myef2 (Myelin expression factor 2) in Danio rerio

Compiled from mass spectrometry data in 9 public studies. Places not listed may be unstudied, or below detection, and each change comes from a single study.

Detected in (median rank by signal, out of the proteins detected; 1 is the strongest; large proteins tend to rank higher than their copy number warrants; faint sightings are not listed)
• larva: rank 750 of 6000 (1 study)
• endothelial cells: rank 720 of 2000 (1 study)
• PAC2 cells: rank 1500 of 6400 (1 study)
• atrium: rank 1400 of 5300 (1 study)
• ventricle: rank 1600 of 5000 (1 study)
• embryo: rank 970 of 1500 (1 study)
• larval trunk: rank 1900 of 5700 (1 study)
• eye: rank 1300 of 2700 (1 study)
• liver: rank 2400 of 5200 (1 study)
• sperm: rank 2900 of 4700 (1 study)